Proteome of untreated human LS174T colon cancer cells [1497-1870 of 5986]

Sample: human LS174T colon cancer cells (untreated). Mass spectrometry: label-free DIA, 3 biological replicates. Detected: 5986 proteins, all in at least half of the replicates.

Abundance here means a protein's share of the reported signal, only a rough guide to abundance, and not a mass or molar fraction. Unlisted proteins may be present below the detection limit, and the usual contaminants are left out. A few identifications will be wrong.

FAST kinase domain-containing protein 4 (TBRG4): 100 ppm; WD repeat-containing protein 36 (WDR36): 100 ppm; Protein cholesin (CHLSN): 100 ppm; ATP-dependent RNA helicase DDX42 (DDX42): 100 ppm; Protein SDA1 homolog (SDAD1): 100 ppm; Uridine-cytidine kinase 2 (UCK2): 100 ppm; Inverted formin-2 (INF2): 100 ppm; Methionine adenosyltransferase 2 subunit beta (MAT2B): 100 ppm.
Small ribosomal subunit protein uS9m (MRPS9): 100 ppm; 2',3'-cyclic-nucleotide 3'-phosphodiesterase (CNP): 100 ppm; Beta-galactosidase (GLB1): 100 ppm; V-type proton ATPase subunit E 1 (ATP6V1E1): 100 ppm; Inositol 1,4,5-trisphosphate-gated calcium channel ITPR2 (ITPR2): 100 ppm; Platelet-activating factor acetylhydrolase IB subunit alpha2 (PAFAH1B2): 100 ppm; Cytoplasmic aconitate hydratase (ACO1): 100 ppm; Mini-chromosome maintenance complex-binding protein (MCMBP): 100 ppm.
ATP-dependent zinc metalloprotease YME1L1 (YME1L1): 100 ppm; Guanine nucleotide-binding protein subunit beta-like protein 1 (GNB1L): 100 ppm; NudC domain-containing protein 1 (NUDCD1): 100 ppm; Transportin-3 (TNPO3): 100 ppm; Epidermal growth factor receptor kinase substrate 8-like protein 3 (EPS8L3): 100 ppm; Carbonic anhydrase 9 (CA9): 100 ppm; Large ribosomal subunit protein mL45 (MRPL45): 100 ppm; Interferon-induced transmembrane protein 3 (IFITM3): 100 ppm.
MICOS complex subunit MIC26 (APOO): 100 ppm; Protein FAM98A (FAM98A): 100 ppm; Haloacid dehalogenase-like hydrolase domain-containing 5 (HDHD5): 100 ppm; Serine/threonine-protein phosphatase 5 (PPP5C): 100 ppm; Exosome complex component CSL4 (EXOSC1): 100 ppm; Thymidylate kinase (DTYMK): 100 ppm; Protein PRRC2C (PRRC2C): 100 ppm; Phenylalanine--tRNA ligase beta subunit (FARSB): 100 ppm.
Osteoclast-stimulating factor 1 (OSTF1): 100 ppm; Clarin-3 (CLRN3): 99 ppm; Ufm1-specific protease 2 (UFSP2): 99 ppm; THO complex subunit 3 (THOC3): 99 ppm; Large ribosomal subunit protein bL17m (MRPL17): 99 ppm; Serpin B6 (SERPINB6): 99 ppm; Pseudouridylate synthase 1 homolog (PUS1): 99 ppm; Phosphoacetylglucosamine mutase (PGM3): 99 ppm.
26S proteasome non-ATPase regulatory subunit 5 (PSMD5): 99 ppm; Hepatoma-derived growth factor-related protein 2 (HDGFL2): 99 ppm; UBX domain-containing protein 4 (UBXN4): 99 ppm; ADP/ATP translocase 1 (SLC25A4): 99 ppm; Nucleoporin p54 (NUP54): 99 ppm; Elongin-C (ELOC): 99 ppm; Core-binding factor subunit beta (CBFB): 98 ppm; Signal recognition particle subunit SRP54 (SRP54): 98 ppm.
Selenide, water dikinase 1 (SEPHS1): 98 ppm; Sec1 family domain-containing protein 1 (SCFD1): 98 ppm; Guanine nucleotide-binding protein subunit alpha-13 (GNA13): 98 ppm; Exosome complex component RRP43 (EXOSC8): 98 ppm; Four and a half LIM domains protein 2 (FHL2): 98 ppm; Threonine synthase-like 1 (THNSL1): 98 ppm; Histone-arginine methyltransferase CARM1 (CARM1): 98 ppm; Small ribosomal subunit protein mS34 (MRPS34): 98 ppm.
Chromosome-associated kinesin KIF4A (KIF4A): 98 ppm; Copine-1 (CPNE1): 97 ppm; Acyl-protein thioesterase 2 (LYPLA2): 97 ppm; Nucleoporin NUP35 (NUP35): 97 ppm; Cytochrome c oxidase subunit 5B, mitochondrial (COX5B): 97 ppm; Dolichol-phosphate mannosyltransferase subunit 1 (DPM1): 97 ppm; 3-ketodihydrosphingosine reductase (KDSR): 97 ppm; Apoptotic chromatin condensation inducer in the nucleus (ACIN1): 97 ppm.
Mitochondrial intermediate peptidase (MIPEP): 97 ppm; E3 ubiquitin-protein ligase HUWE1 (HUWE1): 97 ppm; Small ribosomal subunit protein uS5m (MRPS5): 96 ppm; Small COPII coat GTPase SAR1B (SAR1B): 96 ppm; Enolase-phosphatase E1 (ENOPH1): 96 ppm; DnaJ homolog subfamily C member 2 (DNAJC2): 96 ppm; Prolyl 4-hydroxylase subunit alpha-1 (P4HA1): 96 ppm; Exportin-5 (XPO5): 96 ppm.
Protein FAM83H (FAM83H): 96 ppm; Translocation protein SEC63 homolog (SEC63): 96 ppm; Protein transport protein Sec31A (SEC31A): 96 ppm; WD repeat-containing protein 44 (WDR44): 95 ppm; Serine/threonine-protein phosphatase 1 regulatory subunit 10 (PPP1R10): 95 ppm; Polypyrimidine tract-binding protein 3 (PTBP3): 95 ppm; NIF3-like protein 1 (NIF3L1): 95 ppm; Multifunctional protein CAD (CAD): 95 ppm.
Transcription elongation factor A protein 1 (TCEA1): 95 ppm; RNA polymerase-associated protein CTR9 homolog (CTR9): 95 ppm; Ephrin type-B receptor 2 (EPHB2): 95 ppm; Histone deacetylase 1 (HDAC1): 95 ppm; Actin-related protein 2/3 complex subunit 1A (ARPC1A): 95 ppm; Exosome complex component RRP4 (EXOSC2): 95 ppm; Replication protein A 70 kDa DNA-binding subunit (RPA1): 95 ppm; Kinesin light chain 2 (KLC2): 94 ppm.
U3 small nucleolar RNA-associated protein 4 homolog (UTP4): 94 ppm; Large ribosomal subunit protein mL53 (MRPL53): 94 ppm; NADH-ubiquinone oxidoreductase chain 4 (MT-ND4): 94 ppm; Transmembrane protein 33 (TMEM33): 94 ppm; Tetraspanin-8 (TSPAN8): 94 ppm; Long-chain fatty acid transport protein 2 (SLC27A2): 94 ppm; Na(+)/H(+) exchange regulatory cofactor NHE-RF1 (NHERF1): 94 ppm; NHL repeat-containing protein 2 (NHLRC2): 94 ppm.
Serine/threonine-protein phosphatase 2A 55 kDa regulatory subunit B alpha isoform (PPP2R2A): 94 ppm; Arginine and glutamate-rich protein 1 (ARGLU1): 94 ppm; Phospholipase A-2-activating protein (PLAA): 94 ppm; Ubiquitin-associated protein 2 (UBAP2): 93 ppm; Protein LLP homolog (LLPH): 93 ppm; Constitutive coactivator of PPAR-gamma-like protein 1 (FAM120A): 93 ppm; UDP-N-acetylglucosamine--peptide N-acetylglucosaminyltransferase 110 kDa subunit (OGT): 93 ppm; ATP-dependent Clp protease proteolytic subunit, mitochondrial (CLPP): 93 ppm.
26S proteasome non-ATPase regulatory subunit 9 (PSMD9): 93 ppm; Pleiotropic regulator 1 (PLRG1): 93 ppm; Fibroblast growth factor-binding protein 1 (FGFBP1): 93 ppm; Protein FAM171A1 (FAM171A1): 93 ppm, found in 2 of 3; Large ribosomal subunit protein bL19m (MRPL19): 93 ppm; Reactive oxygen species modulator 1 (ROMO1): 93 ppm; Nucleolar protein 9 (NOP9): 93 ppm; Ribonucleoside-diphosphate reductase subunit M2 (RRM2): 92 ppm.
Transforming growth factor-beta-induced protein ig-h3 (TGFBI): 92 ppm; Endophilin-A2 (SH3GL1): 92 ppm; MKI67 FHA domain-interacting nucleolar phosphoprotein (NIFK): 92 ppm; 5-hydroxymethyl-dUMP N-hydrolase (DNPH1): 92 ppm; Myc box-dependent-interacting protein 1 (BIN1): 92 ppm; Cleavage and polyadenylation specificity factor subunit 2 (CPSF2): 92 ppm; ENSEMBL:ENSBTAP00000024146: 92 ppm; Serine/threonine-protein phosphatase 2A catalytic subunit alpha isoform (PPP2CA): 92 ppm.
Polymerase delta-interacting protein 3 (POLDIP3): 92 ppm; Sorting nexin-1 (SNX1): 92 ppm; Syntaxin-7 (STX7): 92 ppm; NADH dehydrogenase [ubiquinone] flavoprotein 1, mitochondrial (NDUFV1): 92 ppm; WD repeat-containing protein 3 (WDR3): 91 ppm; ATP synthase F(0) complex subunit e, mitochondrial (ATP5ME): 91 ppm; Large ribosomal subunit protein mL40 (MRPL40): 91 ppm; Epithelial splicing regulatory protein 1 (ESRP1): 91 ppm.
Dipeptidyl peptidase 1 (CTSC): 91 ppm; Programmed cell death protein 10 (PDCD10): 91 ppm; NADH dehydrogenase [ubiquinone] 1 alpha subcomplex subunit 8 (NDUFA8): 91 ppm; Xaa-Pro aminopeptidase 1 (XPNPEP1): 91 ppm; Nuclear pore complex protein Nup85 (NUP85): 91 ppm; RNA-binding protein 3 (RBM3): 91 ppm; Xaa-Pro aminopeptidase 3 (XPNPEP3): 91 ppm; RNA-binding protein 4 (RBM4): 91 ppm.
Charged multivesicular body protein 1a (CHMP1A): 91 ppm; Serine/arginine-rich splicing factor 5 (SRSF5): 91 ppm; Zinc finger CCCH-type antiviral protein 1 (ZC3HAV1): 91 ppm; Pyruvate carboxylase, mitochondrial (PC): 91 ppm; NEDD8-activating enzyme E1 regulatory subunit (NAE1): 90 ppm; Nuclear pore complex protein Nup160 (NUP160): 90 ppm; Asparaginyl-tRNA synthetase (NARS2): 90 ppm; WD repeat-containing protein 18 (WDR18): 90 ppm.
Prosaposin (PSAP): 90 ppm; mRNA export factor GLE1 (GLE1): 90 ppm; Nuclear pore complex protein Nup98-Nup96 (NUP98): 90 ppm; General transcription factor IIF subunit 2 (GTF2F2): 90 ppm; Ubiquitin carboxyl-terminal hydrolase isozyme L3 (UCHL3): 90 ppm; Dynactin subunit 2 (DCTN2): 90 ppm; Calcium-regulated heat-stable protein 1 (CARHSP1): 89 ppm; Actin-related protein 2/3 complex subunit 3 (ARPC3): 89 ppm.
Procollagen galactosyltransferase 1 (COLGALT1): 89 ppm; Spermatid perinuclear RNA-binding protein (STRBP): 89 ppm; Large ribosomal subunit protein mL64 (GADD45GIP1): 89 ppm; Glutathione S-transferase LANCL1 (LANCL1): 89 ppm; Large ribosomal subunit protein uL15m (MRPL15): 89 ppm; Deoxynucleotidyltransferase terminal-interacting protein 2 (DNTTIP2): 89 ppm; Mannose-1-phosphate guanylyltransferase catalytic subunit beta (GMPPB): 89 ppm; U4/U6 small nuclear ribonucleoprotein Prp31 (PRPF31): 89 ppm.
Gamma-aminobutyric acid receptor-associated protein-like 2 (GABARAPL2): 89 ppm; 3-mercaptopyruvate sulfurtransferase (MPST): 89 ppm; Large ribosomal subunit protein mL44 (MRPL44): 89 ppm; Double-strand-break repair protein rad21 homolog (RAD21): 89 ppm; Rho-associated protein kinase 2 (ROCK2): 89 ppm; Queuine tRNA-ribosyltransferase catalytic subunit 1 (QTRT1): 89 ppm; Plastin-3 (PLS3): 89 ppm; OCIA domain-containing protein 1 (OCIAD1): 89 ppm.
Pigment epithelium-derived factor (SERPINF1): 88 ppm, found in 2 of 3; Serine/threonine-protein phosphatase 2A 65 kDa regulatory subunit A beta isoform (PPP2R1B): 88 ppm; Zinc finger CCCH domain-containing protein 18 (ZC3H18): 88 ppm; Phosphatidylinositol 3-kinase catalytic subunit type 3 (PIK3C3): 88 ppm; Nucleoprotein TPR (TPR): 88 ppm; Transcription factor BTF3 homolog 4 (BTF3L4): 88 ppm; AP-2 complex subunit mu (AP2M1): 88 ppm; ENSEMBL:ENSBTAP00000034412: 88 ppm.
WD repeat-containing protein 82 (WDR82): 88 ppm; Glycerol-3-phosphate dehydrogenase 1-like protein (GPD1L): 88 ppm; Nuclear transport factor 2 (NUTF2): 88 ppm; SUMO-activating enzyme subunit 2 (UBA2): 88 ppm; Vacuolar protein sorting-associated protein 4B (VPS4B): 88 ppm; Ubiquitin-like protein 5 (UBL5): 88 ppm; Long-chain-fatty-acid--CoA ligase 5 (ACSL5): 88 ppm; Bystin (BYSL): 88 ppm.
Mitochondrial import inner membrane translocase subunit TIM14 (DNAJC19): 88 ppm; Annexin A3 (ANXA3): 88 ppm; Protein transport protein Sec23B (SEC23B): 87 ppm; 5'-3' exoribonuclease 2 (XRN2): 87 ppm; GRB10-interacting GYF protein 2 (GIGYF2): 87 ppm; Thimet oligopeptidase (THOP1): 87 ppm; Nicotinate phosphoribosyltransferase (NAPRT): 87 ppm; RNA polymerase II-associated protein 3 (RPAP3): 87 ppm.
Probable ribosome biogenesis protein RLP24 (RSL24D1): 87 ppm; E3 ubiquitin-protein ligase CHIP (STUB1): 87 ppm; DNA-directed RNA polymerase II subunit RPB1 (POLR2A): 87 ppm; AH receptor-interacting protein (AIP): 87 ppm; Claudin-3 (CLDN3): 87 ppm; Mortality factor 4-like protein 1 (MORF4L1): 87 ppm; Serine palmitoyltransferase 1 (SPTLC1): 87 ppm; mRNA-decapping enzyme 1A (DCP1A): 87 ppm.
General transcription factor IIH subunit 2 (GTF2H2/GTF2H2C): 86 ppm, found in 2 of 3; Condensin complex subunit 3 (NCAPG): 86 ppm; U3 small nucleolar RNA-associated protein 14 homolog A (UTP14A): 86 ppm; Protein NDRG3 (NDRG3): 86 ppm; Methylmalonate-semialdehyde/malonate-semialdehyde dehydrogenase [acylating], mitochondrial (ALDH6A1): 86 ppm; RNA cytidine acetyltransferase (NAT10): 86 ppm; Ensconsin (MAP7): 86 ppm; RNA polymerase II-associated factor 1 homolog (PAF1): 86 ppm.
Nucleolar pre-ribosomal-associated protein 1 (URB1): 86 ppm; Calpastatin (CAST): 86 ppm; Polyadenylate-binding protein-interacting protein 1 (PAIP1): 86 ppm; CXXC motif containing zinc binding protein (CZIB): 86 ppm; Histone chaperone ASF1B (ASF1B): 85 ppm; DNA topoisomerase 2-alpha (TOP2A): 85 ppm; AP-3 complex subunit delta-1 (AP3D1): 85 ppm; U3 small nucleolar RNA-interacting protein 2 (RRP9): 85 ppm.
tRNA methyltransferase 10 homolog C (TRMT10C): 85 ppm; AP-1 complex subunit mu-1 (AP1M1): 85 ppm; CD59 glycoprotein (CD59): 85 ppm; Transcription elongation factor SPT6 (SUPT6H): 85 ppm; NADH dehydrogenase [ubiquinone] 1 beta subcomplex subunit 1 (NDUFB1): 85 ppm; Rho GTPase-activating protein 1 (ARHGAP1): 85 ppm; Fructose-bisphosphate aldolase C (ALDOC): 85 ppm; Jupiter microtubule associated homolog 2 (JPT2): 85 ppm.
Apolipoprotein L4 (APOL4): 85 ppm; Serine/threonine-protein kinase 24 (STK24): 84 ppm; Alpha-centractin (ACTR1A): 84 ppm; Caldesmon (CALD1): 84 ppm; Complex I assembly factor ACAD9, mitochondrial (ACAD9): 84 ppm; Bifunctional coenzyme A synthase (COASY): 84 ppm; Septin-11 (SEPTIN11): 84 ppm; Armadillo repeat-containing X-linked protein 3 (ARMCX3): 84 ppm.
Myosin-10 (MYH10): 84 ppm; Alanine aminotransferase 2 (GPT2): 84 ppm; SWI/SNF-related matrix-associated actin-dependent regulator of chromatin subfamily A member 4 (SMARCA4): 84 ppm; Casein kinase II subunit alpha' (CSNK2A2): 84 ppm; RNA-binding protein Musashi homolog 2 (MSI2): 84 ppm; V-type proton ATPase 116 kDa subunit a 1 (ATP6V0A1): 84 ppm; Secretory carrier-associated membrane protein 4 (SCAMP4): 84 ppm; Septin-6 (SEPTIN6/SEPTIN11): 84 ppm.
Large ribosomal subunit protein mL38 (MRPL38): 84 ppm; Nucleolar protein 14 (NOP14): 84 ppm; Mitochondrial dicarboxylate carrier (SLC25A10): 84 ppm; Serine/threonine-protein kinase 25 (STK25/STK26): 84 ppm; 2',5'-phosphodiesterase 12 (PDE12): 84 ppm; Alpha-taxilin (TXLNA): 83 ppm; Saccharopine dehydrogenase-like oxidoreductase (SCCPDH): 83 ppm; Protein Hook homolog 1 (HOOK1): 83 ppm.
CCR4-NOT transcription complex subunit 7 (CNOT7): 83 ppm; BUB3-interacting and GLEBS motif-containing protein ZNF207 (ZNF207): 83 ppm; Growth factor receptor-bound protein 2 (GRB2): 83 ppm; Protein S100-A16 (S100A16): 83 ppm; DnaJ homolog subfamily C member 3 (DNAJC3): 83 ppm; Phenylalanine--tRNA ligase alpha subunit (FARSA): 83 ppm; Cilia- and flagella-associated protein 298 (CFAP298): 83 ppm; rRNA-processing protein FCF1 homolog (FCF1): 83 ppm.
Anion exchange protein 2 (SLC4A2): 82 ppm; Fructosamine-3-kinase (FN3K): 82 ppm; Mannose-P-dolichol utilization defect 1 protein (MPDU1): 82 ppm; Large ribosomal subunit protein uL24m (MRPL24): 82 ppm; Proteolipid protein 2 (PLP2): 82 ppm; Sphingosine-1-phosphate lyase 1 (SGPL1): 82 ppm; Adenylosuccinate lyase (ADSL): 82 ppm; Enoyl-CoA delta isomerase 2 (ECI2): 82 ppm.
Tubulin-specific chaperone A (TBCA): 82 ppm; ATP-dependent clpX-like chaperone, mitochondrial (CLPX): 82 ppm; ER membrane protein complex subunit 2 (EMC2): 82 ppm; ATPase MORC2 (MORC2): 82 ppm; Glutamine amidotransferase-like class 1 domain-containing protein 3, mitochondrial (GATD3): 82 ppm; Leucine zipper protein 1 (LUZP1): 82 ppm; Tropomodulin-3 (TMOD3): 82 ppm; Methylosome subunit pICln (CLNS1A): 82 ppm.
NADH dehydrogenase [ubiquinone] flavoprotein 3, mitochondrial (NDUFV3): 82 ppm; Acetyl-CoA carboxylase 1 (ACACA): 82 ppm; N-terminal kinase-like protein (SCYL1): 82 ppm; Serine/threonine-protein phosphatase 4 regulatory subunit 2 (PPP4R2): 82 ppm; Ubiquitin-like protein NEDD8 (NEDD8): 82 ppm; Tapasin (TAPBP): 82 ppm; Proliferation marker protein Ki-67 (MKI67): 82 ppm; Ribonucleases P/MRP protein subunit POP1 (POP1): 82 ppm.
DNA-directed RNA polymerase II subunit RPB3 (POLR2C): 81 ppm; Cytosolic 5'-nucleotidase 3A (NT5C3A): 81 ppm; Enhancer of mRNA-decapping protein 3 (EDC3): 81 ppm; Spliceosome associated factor 3, U4/U6 recycling protein (SART3): 81 ppm; Protein O-GlcNAcase (OGA): 81 ppm; Protein S100-P (S100P): 81 ppm; Cytoplasmic dynein 1 light intermediate chain 1 (DYNC1LI1): 81 ppm; Pre-mRNA-splicing factor RBM22 (RBM22): 81 ppm.
Galactose mutarotase (GALM): 81 ppm; Galectin-1 (LGALS1): 81 ppm; Large ribosomal subunit protein mL49 (MRPL49): 81 ppm; Dolichyl-diphosphooligosaccharide--protein glycosyltransferase subunit MAGT1 (MAGT1): 81 ppm; Unconventional myosin-XVIIIa (MYO18A): 81 ppm; PDZ domain-containing protein GIPC1 (GIPC1): 81 ppm; Thioredoxin-like protein 4A (TXNL4A): 81 ppm; ENSEMBL:ENSBTAP00000032840: 81 ppm.
GPI-anchor transamidase component PIGT (PIGT): 81 ppm; Protein RCC2 (RCC2): 81 ppm; 3-keto-steroid reductase/17-beta-hydroxysteroid dehydrogenase 7 (HSD17B7): 81 ppm; Torsin-1A (TOR1A): 81 ppm; Long-chain-fatty-acid--CoA ligase 1 (ACSL1): 80 ppm; Phosphopentomutase (PGM2): 80 ppm; Peptidyl-prolyl cis-trans isomerase FKBP5 (FKBP5): 80 ppm; Sorting nexin-4 (SNX4): 80 ppm.
Galectin-9 (LGALS9): 80 ppm; Prostaglandin reductase 1 (PTGR1): 80 ppm; Zinc finger CCCH domain-containing protein 11A (ZC3H11A): 80 ppm; Ras-related protein Rab-25 (RAB25): 80 ppm; Guanine nucleotide-binding protein G(I)/G(S)/G(T) subunit beta-2 (GNB2): 80 ppm; Replication protein A 14 kDa subunit (RPA3): 80 ppm; HEAT repeat-containing protein 1 (HEATR1): 80 ppm; U3 small nucleolar RNA-associated protein 6 homolog (UTP6): 80 ppm.
Golgin subfamily A member 2 (GOLGA2): 80 ppm; Prolyl endopeptidase (PREP): 80 ppm; Large ribosomal subunit protein mL41 (MRPL41): 80 ppm; Large subunit GTPase 1 homolog (LSG1): 80 ppm; Zinc finger Ran-binding domain-containing protein 2 (ZRANB2): 80 ppm; Protein FAM50A (FAM50A): 80 ppm; Importin subunit alpha-5 (KPNA1): 80 ppm; Actin-histidine N-methyltransferase (SETD3): 80 ppm.
Probable ATP-dependent RNA helicase DDX56 (DDX56): 80 ppm; Mitochondrial pyruvate carrier 2 (MPC2): 80 ppm; Carnitine O-palmitoyltransferase 2, mitochondrial (CPT2): 79 ppm; Elongator complex protein 2 (ELP2): 79 ppm; Synaptogyrin-2 (SYNGR2): 79 ppm; E3 ubiquitin-protein ligase BRE1A (RNF20): 79 ppm; Gamma-glutamyl hydrolase (GGH): 79 ppm; Protein LSM14 homolog A (LSM14A): 79 ppm.
DNA-directed RNA polymerase I subunit RPA1 (POLR1A): 79 ppm; MMS19 nucleotide excision repair protein homolog (MMS19): 79 ppm; Carbamoyl-phosphate synthase [ammonia], mitochondrial (CPS1): 79 ppm; Sulfotransferase 1A3 (SULT1A3/SULT1A4): 79 ppm; Syntenin-1 (SDCBP): 79 ppm; THUMP domain-containing protein 1 (THUMPD1): 79 ppm; Tight junction protein 2 (TJP2): 78 ppm; Chaperone Ric-8A (RIC8A): 78 ppm.
Sorting nexin-9 (SNX9): 78 ppm; Chronophin (PDXP): 78 ppm; Phosducin-like protein 3 (PDCL3): 78 ppm; THO complex subunit 2 (THOC2): 78 ppm; Cadherin-17 (CDH17): 78 ppm; Cyclin-dependent kinase 11B (CDK11B/CDK11A): 78 ppm; Developmentally-regulated GTP-binding protein 1 (DRG1): 78 ppm; Asparagine synthetase [glutamine-hydrolyzing] (ASNS): 78 ppm.
Beta-2-microglobulin (B2M): 78 ppm; LanC-like protein 2 (LANCL2): 78 ppm; Transmembrane protein 106B (TMEM106B): 78 ppm; Bleomycin hydrolase (BLMH): 78 ppm; Coiled-coil and C2 domain-containing protein 1A (CC2D1A): 78 ppm; Crk-like protein (CRKL): 78 ppm; Pre-rRNA-processing protein TSR1 homolog (TSR1): 78 ppm; GTPase-activating protein and VPS9 domain-containing protein 1 (GAPVD1): 78 ppm.
DNA-directed RNA polymerase, mitochondrial (POLRMT): 78 ppm; Tripartite motif-containing protein 16 (TRIM16): 78 ppm; YTH domain-containing family protein 3 (YTHDF3): 78 ppm; Mevalonate kinase (MVK): 77 ppm; F-box/LRR-repeat protein 6 (FBXL6): 77 ppm; Translocation protein SEC62 (SEC62): 77 ppm; DNA ligase 1 (LIG1): 77 ppm; Rab11 family-interacting protein 1 (RAB11FIP1): 77 ppm.
Cytosolic Fe-S cluster assembly factor NUBP1 (NUBP1): 77 ppm; Prefoldin subunit 3 (VBP1): 77 ppm; Delta(14)-sterol reductase LBR (LBR): 77 ppm; DNA-directed RNA polymerase II subunit RPB2 (POLR2B): 77 ppm; Multifunctional procollagen lysine hydroxylase and glycosyltransferase LH3 (PLOD3): 77 ppm; Helicase MOV-10 (MOV10): 77 ppm; NADH dehydrogenase [ubiquinone] iron-sulfur protein 5 (NDUFS5): 77 ppm; Pre-B-cell leukemia transcription factor-interacting protein 1 (PBXIP1): 77 ppm.
Calpain-2 catalytic subunit (CAPN2): 77 ppm; Oligoribonuclease, mitochondrial (REXO2): 77 ppm; Cysteine-rich protein 2 (CRIP2): 77 ppm; CLIP-associating protein 1 (CLASP1): 77 ppm; Methylcrotonoyl-CoA carboxylase subunit alpha, mitochondrial (MCCC1): 77 ppm; Golgi-specific brefeldin A-resistance guanine nucleotide exchange factor 1 (GBF1): 77 ppm.